## Urea-extracted insoluble fraction of human NCI-H358 lung carcinoma tumoroids (1 to 193 of 2519)

Human NCI-H358 bronchioalveolar carcinoma cells were grown as scaffold-free spheroids for a week, with DMSO vehicle on the final day. The tumoroids were first extracted with CHAPS in high salt to remove soluble proteins. The remaining material was then solubilized in urea as the matrix-enriched fraction.

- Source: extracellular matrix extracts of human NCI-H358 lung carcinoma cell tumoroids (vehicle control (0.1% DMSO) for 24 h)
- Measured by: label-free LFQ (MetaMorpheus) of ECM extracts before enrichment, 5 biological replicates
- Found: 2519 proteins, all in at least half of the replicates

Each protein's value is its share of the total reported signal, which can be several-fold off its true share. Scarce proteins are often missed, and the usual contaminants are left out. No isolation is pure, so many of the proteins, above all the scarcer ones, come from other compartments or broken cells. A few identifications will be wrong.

- PLEC, Plectin: 5.3%, annotated in: cytoplasm and cytoskeleton
- DSP, Desmoplakin: 1.8%, annotated in: cell junction and desmosome
- EPPK1, Epiplakin: 1.6%, annotated in: cytoplasm and cytoskeleton
- KRT18, Keratin, type I cytoskeletal 18: 1.6%, annotated in: nucleus and cytoplasm
- KRT19, Keratin, type I cytoskeletal 19: 1.4%
- KRT7, Keratin, type II cytoskeletal 7: 0.99%, annotated in: cytoplasm
- KRT8, Keratin, type II cytoskeletal 8: 0.99%, annotated in: cytoplasm and nucleus
- LGALS3BP, Galectin-3-binding protein: 0.68%, annotated in: secreted and extracellular space
- LMNB2, Lamin-B2: 0.68%, annotated in: nucleus
- RPL7A, Large ribosomal subunit protein eL8: 0.59%, annotated in: cytoplasm
- PHB2, Prohibitin-2: 0.56%, annotated in: mitochondrion and cytoplasm
- RPL4, Large ribosomal subunit protein uL4: 0.55%, annotated in: cytoplasm
- IMMT, MICOS complex subunit MIC60: 0.49%, annotated in: mitochondrion
- AHNAK, Neuroblast differentiation-associated protein AHNAK: 0.44%, annotated in: nucleus
- PRKDC, DNA-dependent protein kinase catalytic subunit: 0.42%, annotated in: nucleus and nucleolus
- OCIAD2, OCIA domain-containing protein 2: 0.41%, annotated in: endosome and mitochondrion
- NNT, NAD(P) transhydrogenase, mitochondrial: 0.4%, annotated in: mitochondrion
- RPS18, Small ribosomal subunit protein uS13: 0.38%, annotated in: cytoplasm
- RBM14, RNA-binding protein 14: 0.37%, annotated in: nucleus and nucleolus
- RPS11, Small ribosomal subunit protein uS17: 0.35%, annotated in: cytoplasm and nucleus
- RPL28, Large ribosomal subunit protein eL28: 0.34%, annotated in: cytoplasm
- PHB1, Prohibitin 1: 0.34%, annotated in: mitochondrion and nucleus
- SFXN3, Sideroflexin-3: 0.34%, annotated in: mitochondrion
- LMNB1, Lamin-B1: 0.33%, annotated in: nucleus
- SMC1A, Structural maintenance of chromosomes protein 1A: 0.33%, annotated in: nucleus and chromosome
- MACROH2A1, Core histone macro-H2A.1: 0.33%, annotated in: nucleus and chromosome
- DHRS2, Dehydrogenase/reductase SDR family member 2, mitochondrial: 0.32%, annotated in: mitochondrion and nucleus
- SLC25A24, Mitochondrial adenyl nucleotide antiporter SLC25A24: 0.31%, annotated in: mitochondrion
- HSPA8, Heat shock cognate 71 kDa protein: 0.31%, annotated in: cytoplasm and melanosome
- FASN, Fatty acid synthase: 0.3%, annotated in: cytoplasm and melanosome
- YWHAZ, 14-3-3 protein zeta/delta: 0.3%, annotated in: cytoplasm and melanosome
- RPL7, Large ribosomal subunit protein uL30: 0.29%, annotated in: cytoplasm
- NT5E, 5'-nucleotidase: 0.29%, annotated in: cell membrane
- LMNA, Prelamin-A/C: 0.28%, annotated in: nucleus and nucleoplasm
- CTSD, Cathepsin D: 0.28%, annotated in: lysosome and melanosome
- COX5A, Cytochrome c oxidase subunit 5A, mitochondrial: 0.27%, annotated in: mitochondrion
- SFXN1, Sideroflexin-1: 0.27%, annotated in: mitochondrion
- HNRNPA2B1, Heterogeneous nuclear ribonucleoproteins A2/B1: 0.26%, annotated in: nucleus and nucleoplasm
- RPS3, Small ribosomal subunit protein uS3: 0.26%, annotated in: cytoplasm and nucleus
- PPL, Periplakin: 0.26%, annotated in: cell junction and desmosome
- MTCH2, Mitochondrial carrier homolog 2: 0.26%, annotated in: mitochondrion
- ATP5F1A, ATP synthase F(1) complex subunit alpha, mitochondrial: 0.26%, annotated in: mitochondrion and cell membrane
- FLNA, Filamin-A: 0.25%, annotated in: cytoplasm and cell cortex
- RPS8, Small ribosomal subunit protein eS8: 0.25%, annotated in: cytoplasm and membrane
- CD109, CD109 antigen: 0.25%, annotated in: cell membrane
- GTPBP4, GTP-binding protein 4: 0.25%, annotated in: nucleus and nucleolus
- ATP2A2, Sarcoplasmic/endoplasmic reticulum calcium ATPase 2: 0.25%, annotated in: endoplasmic reticulum and sarcoplasmic reticulum membrane
- MYOF, Myoferlin: 0.25%, annotated in: cell membrane and nucleus
- RPL27, Large ribosomal subunit protein eL27: 0.24%, annotated in: cytoplasm and cytosol
- PRPF8, Pre-mRNA-processing-splicing factor 8: 0.24%, annotated in: nucleus
- RPL18A, Large ribosomal subunit protein eL20: 0.24%, annotated in: cytoplasm
- EIF4A3, Eukaryotic initiation factor 4A-III: 0.24%, annotated in: nucleus and cytoplasm
- CHCHD3, MICOS complex subunit MIC19: 0.24%, annotated in: mitochondrion and cytoplasm
- DHX9, ATP-dependent RNA helicase A: 0.24%, annotated in: nucleus and nucleoplasm
- NCL, Nucleolin: 0.23%, annotated in: nucleus and nucleolus
- ENO1, Alpha-enolase: 0.23%, annotated in: cytoplasm and cell membrane
- NOP56, Nucleolar protein 56: 0.23%, annotated in: nucleus and nucleolus
- JUP, Junction plakoglobin: 0.22%, annotated in: cell junction and adherens junction
- MAOA, Amine oxidase [flavin-containing] A: 0.22%, annotated in: mitochondrion
- SLC25A10, Mitochondrial dicarboxylate carrier: 0.22%, annotated in: mitochondrion
- RPL15, Large ribosomal subunit protein eL15: 0.22%, annotated in: cytoplasm
- DSG2, Desmoglein-2: 0.22%, annotated in: cell membrane and cell junction
- SLC25A5, ADP/ATP translocase 2: 0.22%, annotated in: mitochondrion and membrane
- HSPE1, 10 kDa heat shock protein, mitochondrial: 0.22%, annotated in: mitochondrion
- STOM, Stomatin: 0.22%, annotated in: cell membrane and cytoplasm
- RPL8, Large ribosomal subunit protein uL2: 0.22%, annotated in: cytoplasm
- TKT, Transketolase: 0.21%
- SLC25A3, Solute carrier family 25 member 3: 0.21%, annotated in: mitochondrion
- AFG3L2, Mitochondrial inner membrane m-AAA protease component AFG3L2: 0.21%, annotated in: mitochondrion
- RPS2, Small ribosomal subunit protein uS5: 0.21%, annotated in: cytoplasm and nucleus
- RPS3A, Small ribosomal subunit protein eS1: 0.21%, annotated in: cytoplasm and nucleus
- RPL6, Large ribosomal subunit protein eL6: 0.21%, annotated in: cytoplasm and cytosol
- RPLP2, Large ribosomal subunit protein P2: 0.21%
- ANXA1, Annexin A1: 0.21%, annotated in: nucleus and cytoplasm
- SLC25A13, Electrogenic aspartate/glutamate antiporter SLC25A13, mitochondrial: 0.2%, annotated in: mitochondrion
- COX5B, Cytochrome c oxidase subunit 5B, mitochondrial: 0.2%, annotated in: mitochondrion
- RACK1, Small ribosomal subunit protein RACK1: 0.2%, annotated in: cell membrane and cytoplasm
- RPS4X, Small ribosomal subunit protein eS4, X isoform: 0.19%, annotated in: cytoplasm and nucleus
- ALDOA, Fructose-bisphosphate aldolase A: 0.19%, annotated in: cytoplasm and myofibril
- YBX1, Y-box-binding protein 1: 0.19%, annotated in: cytoplasm and nucleus
- FAM83H, Protein FAM83H: 0.19%, annotated in: cytoplasm and cytoskeleton
- SDHA, Succinate dehydrogenase [ubiquinone] flavoprotein subunit, mitochondrial: 0.18%, annotated in: mitochondrion
- RPS16, Small ribosomal subunit protein uS9: 0.18%, annotated in: cytoplasm and nucleus
- HNRNPK, Heterogeneous nuclear ribonucleoprotein K: 0.18%, annotated in: cytoplasm and nucleus
- PABPC1, Polyadenylate-binding protein 1: 0.18%, annotated in: cytoplasm and stress granule
- IQGAP1, Ras GTPase-activating-like protein IQGAP1: 0.18%, annotated in: cell membrane and nucleus
- NID1, Nidogen-1: 0.17%, annotated in: secreted and extracellular space
- HNRNPA1, Heterogeneous nuclear ribonucleoprotein A1: 0.17%, annotated in: nucleus and cytoplasm
- SLC25A11, Mitochondrial 2-oxoglutarate/malate carrier protein: 0.17%, annotated in: mitochondrion
- SLC25A22, Mitochondrial glutamate carrier 1: 0.17%, annotated in: mitochondrion
- RPL18, Large ribosomal subunit protein eL18: 0.17%, annotated in: cytoplasm and cytosol
- EFTUD2, 116 kDa U5 small nuclear ribonucleoprotein component: 0.17%, annotated in: nucleus
- H1-5, Histone H1.5: 0.17%, annotated in: nucleus and chromosome
- NME3, Nucleoside diphosphate kinase 3: 0.17%, annotated in: mitochondrion and cytoplasm
- RPL3, Large ribosomal subunit protein uL3: 0.17%, annotated in: nucleus and nucleolus
- RSL1D1, Ribosomal L1 domain-containing protein 1: 0.17%, annotated in: nucleus and nucleolus
- HNRNPUL2, Heterogeneous nuclear ribonucleoprotein U-like protein 2: 0.17%, annotated in: nucleus
- VDAC3, Non-selective voltage-gated ion channel VDAC3: 0.16%, annotated in: mitochondrion and membrane
- VIM, Vimentin: 0.16%, annotated in: cytoplasm and cytoskeleton
- RPL13A, Large ribosomal subunit protein uL13: 0.16%, annotated in: cytoplasm
- TNC, Tenascin: 0.16%, annotated in: secreted and extracellular space
- RPL26, Large ribosomal subunit protein uL24: 0.16%, annotated in: cytoplasm
- CTNNA1, Catenin alpha-1: 0.16%, annotated in: cytoplasm and cytoskeleton
- NOP58, Nucleolar protein 58: 0.16%, annotated in: nucleus and nucleolus
- SPTAN1, Spectrin alpha chain, non-erythrocytic 1: 0.16%, annotated in: cytoplasm and cytoskeleton
- OCIAD1, OCIA domain-containing protein 1: 0.16%, annotated in: endosome
- PGRMC1, Membrane-associated progesterone receptor component 1: 0.16%, annotated in: microsome membrane and smooth endoplasmic reticulum membrane
- FLNB, Filamin-B: 0.15%, annotated in: cytoplasm and cell cortex
- MYH9, Myosin-9: 0.15%, annotated in: cytoplasm and cytoskeleton
- HSPA9, Stress-70 protein, mitochondrial: 0.15%, annotated in: mitochondrion and nucleus
- PRPF19, Pre-mRNA-processing factor 19: 0.15%, annotated in: nucleus and nucleoplasm
- TFRC, Transferrin receptor protein 1: 0.15%, annotated in: cell membrane and melanosome
- CBX3, Chromobox protein homolog 3: 0.15%, annotated in: nucleus
- COX4I1, Cytochrome c oxidase subunit 4 isoform 1, mitochondrial: 0.15%, annotated in: mitochondrion
- TUBB, Tubulin beta chain: 0.15%, annotated in: cytoplasm and cytoskeleton
- RPN1, Dolichyl-diphosphooligosaccharide--protein glycosyltransferase subunit 1: 0.15%, annotated in: endoplasmic reticulum and melanosome
- FBL, rRNA 2'-O-methyltransferase fibrillarin: 0.15%, annotated in: nucleus and nucleolus
- HSPB1, Heat shock protein beta-1: 0.15%, annotated in: cytoplasm and nucleus
- EVPL, Envoplakin: 0.14%, annotated in: cell junction and desmosome
- CD55, Complement decay-accelerating factor: 0.14%, annotated in: cell membrane and secreted
- DNAJC11, DnaJ homolog subfamily C member 11: 0.14%, annotated in: mitochondrion
- XIRP2, Xin actin-binding repeat-containing protein 2: 0.14%, annotated in: cell junction
- NUP210, Nuclear pore membrane glycoprotein 210: 0.14%, annotated in: nucleus and nuclear pore complex
- BOP1, Ribosome biogenesis protein BOP1: 0.14%, annotated in: nucleus and nucleolus
- CYC1, Cytochrome c1, heme protein, mitochondrial: 0.14%, annotated in: mitochondrion
- XRCC5, X-ray repair cross-complementing protein 5: 0.14%, annotated in: nucleus and nucleolus
- EEF2, Elongation factor 2: 0.14%, annotated in: cytoplasm and nucleus
- HEATR1, HEAT repeat-containing protein 1: 0.14%, annotated in: nucleus and nucleolus
- ILF3, Interleukin enhancer-binding factor 3: 0.14%, annotated in: nucleus and nucleolus
- EEF1A1, Elongation factor 1-alpha 1: 0.14%, annotated in: cytoplasm and nucleus
- UQCRC2, Cytochrome b-c1 complex subunit 2, mitochondrial: 0.14%, annotated in: mitochondrion
- MATR3, Matrin-3: 0.14%, annotated in: nucleus
- UQCRB, Cytochrome b-c1 complex subunit 7: 0.14%, annotated in: mitochondrion
- NDUFA9, NADH dehydrogenase [ubiquinone] 1 alpha subcomplex subunit 9, mitochondrial: 0.13%, annotated in: mitochondrion
- PPIA, Peptidyl-prolyl cis-trans isomerase A: 0.13%, annotated in: cytoplasm and secreted
- GANAB, Neutral alpha-glucosidase AB: 0.13%, annotated in: endoplasmic reticulum and Golgi
- RPS15A, Small ribosomal subunit protein uS8: 0.13%, annotated in: cytoplasm and nucleus
- CTNND1, Catenin delta-1: 0.13%, annotated in: cell junction and adherens junction
- FN1, Fibronectin: 0.13%, annotated in: secreted and extracellular space
- SYNE2, Nesprin-2: 0.13%, annotated in: nucleus and sarcoplasmic reticulum membrane
- CKAP4, Cytoskeleton-associated protein 4: 0.13%, annotated in: endoplasmic reticulum and cell membrane
- RALY, RNA-binding protein Raly: 0.13%, annotated in: nucleus
- KTN1, Kinectin: 0.13%, annotated in: endoplasmic reticulum
- HNRNPA3, Heterogeneous nuclear ribonucleoprotein A3: 0.13%, annotated in: nucleus
- HSPG2, Basement membrane-specific heparan sulfate proteoglycan core protein: 0.13%, annotated in: secreted and extracellular space
- TUFM, Elongation factor Tu, mitochondrial: 0.13%, annotated in: mitochondrion
- LRPPRC, Leucine-rich PPR motif-containing protein, mitochondrial: 0.13%, annotated in: mitochondrion and nucleus
- FLOT2, Flotillin-2: 0.13%, annotated in: cell membrane and membrane
- TOMM70, Mitochondrial import receptor subunit TOM70: 0.13%, annotated in: mitochondrion
- DKC1, H/ACA ribonucleoprotein complex subunit DKC1: 0.13%, annotated in: nucleus and nucleolus
- TAGLN2, Transgelin-2: 0.13%
- NDUFS3, NADH dehydrogenase [ubiquinone] iron-sulfur protein 3, mitochondrial: 0.13%, annotated in: mitochondrion
- PKP3, Plakophilin-3: 0.13%, annotated in: nucleus and cell junction
- PDIA3, Protein disulfide-isomerase A3: 0.13%, annotated in: endoplasmic reticulum and melanosome
- RPN2, Dolichyl-diphosphooligosaccharide--protein glycosyltransferase subunit 2: 0.12%, annotated in: endoplasmic reticulum
- SUPT16H, FACT complex subunit SPT16: 0.12%, annotated in: nucleus and chromosome
- RBMX, RNA-binding motif protein, X chromosome: 0.12%, annotated in: nucleus
- CALM1, Calmodulin-1: 0.12%, annotated in: cytoplasm and cytoskeleton
- PKM, Pyruvate kinase PKM: 0.12%, annotated in: cytoplasm and nucleus
- HNRNPD, Heterogeneous nuclear ribonucleoprotein D0: 0.12%, annotated in: nucleus and cytoplasm
- NDUFV1, NADH dehydrogenase [ubiquinone] flavoprotein 1, mitochondrial: 0.12%, annotated in: mitochondrion
- XRCC6, X-ray repair cross-complementing protein 6: 0.12%, annotated in: nucleus and chromosome
- ASPH, Aspartyl/asparaginyl beta-hydroxylase: 0.12%, annotated in: endoplasmic reticulum and sarcoplasmic reticulum membrane
- SDHB, Succinate dehydrogenase [ubiquinone] iron-sulfur subunit, mitochondrial: 0.12%, annotated in: mitochondrion
- SLC25A1, Tricarboxylate transport protein, mitochondrial: 0.12%, annotated in: mitochondrion
- H2AZ1, Histone H2A.Z: 0.12%, annotated in: nucleus and chromosome
- SYNJ2BP, Synaptojanin-2-binding protein: 0.12%, annotated in: mitochondrion
- SUN1, SUN domain-containing protein 1: 0.12%, annotated in: nucleus
- H1-0, Histone H1.0: 0.12%, annotated in: nucleus and chromosome
- HMGA1, High mobility group protein HMG-I/HMG-Y: 0.12%, annotated in: nucleus and chromosome
- LGALS3, Galectin-3: 0.12%, annotated in: cytoplasm and nucleus
- SLC3A2, Amino acid transporter heavy chain SLC3A2: 0.12%, annotated in: apical cell membrane and cell membrane
- RPL27A, Large ribosomal subunit protein uL15: 0.12%, annotated in: cytoplasm
- HNRNPM, Heterogeneous nuclear ribonucleoprotein M: 0.12%, annotated in: nucleus and nucleolus
- HNRNPH3, Heterogeneous nuclear ribonucleoprotein H3: 0.12%, annotated in: nucleus
- RPL23, Large ribosomal subunit protein uL14: 0.11%, annotated in: cytoplasm
- TNRC18, Trinucleotide repeat-containing gene 18 protein: 0.11%
- VDAC1, Non-selective voltage-gated ion channel VDAC1: 0.11%, annotated in: mitochondrion and cell membrane
- PPIB, Peptidyl-prolyl cis-trans isomerase B: 0.11%, annotated in: virion and endoplasmic reticulum
- NDUFA10, NADH dehydrogenase [ubiquinone] 1 alpha subcomplex subunit 10, mitochondrial: 0.11%, annotated in: mitochondrion
- SNW1, SNW domain-containing protein 1: 0.11%, annotated in: nucleus
- TACSTD2, Tumor-associated calcium signal transducer 2: 0.11%, annotated in: membrane
- AGRN, Agrin: 0.11%, annotated in: secreted and extracellular space
- ALYREF, THO complex subunit 4: 0.11%, annotated in: nucleus and cytoplasm
- TRIM28, Transcription intermediary factor 1-beta: 0.11%, annotated in: nucleus
- GCN1, Stalled ribosome sensor GCN1: 0.11%, annotated in: cytoplasm
- RPL13, Large ribosomal subunit protein eL13: 0.11%, annotated in: cytoplasm
- SMPDL3B, Acid sphingomyelinase-like phosphodiesterase 3b: 0.11%, annotated in: secreted and cell membrane
- SRSF1, Serine/arginine-rich splicing factor 1: 0.11%, annotated in: cytoplasm and nucleus
- FLOT1, Flotillin-1: 0.11%, annotated in: cell membrane and endosome
- RPL10A, Large ribosomal subunit protein uL1: 0.11%, annotated in: cytoplasm
- RPL23A, Large ribosomal subunit protein uL23: 0.11%, annotated in: cytoplasm and nucleus
- EMD, Emerin: 0.11%, annotated in: nucleus

With no supplied scaffold, this fraction is dominated by intracellular insoluble structures rather than matrix. These include plakin cytolinkers (plectin, desmoplakin, epiplakin, periplakin), epithelial keratins, nuclear lamins, ribosomal proteins and inner mitochondrial membrane proteins. Secreted or surface glycoproteins such as LGALS3BP, NT5E and CD109 are present but form a small part of the list.